# Il4r – Interleukin-4 receptor subunit alpha, Rattus norvegicus

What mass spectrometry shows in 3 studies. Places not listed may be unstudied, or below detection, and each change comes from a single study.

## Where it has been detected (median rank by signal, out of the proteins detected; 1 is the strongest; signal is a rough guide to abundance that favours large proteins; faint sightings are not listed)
* urine  #230 of 1900 (1 study)

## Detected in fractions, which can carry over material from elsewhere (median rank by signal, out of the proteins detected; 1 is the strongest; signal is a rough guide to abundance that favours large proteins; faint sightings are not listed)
* cultured neuronal cells, culture medium  #420 of 2900 (1 study)

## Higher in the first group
* 3 h after oleic acid vs before treatment [lung tissue of rats]: 2-fold (n=3)
* 6 h after oleic acid vs before treatment [lung tissue of rats]: 2.3-fold (n=3)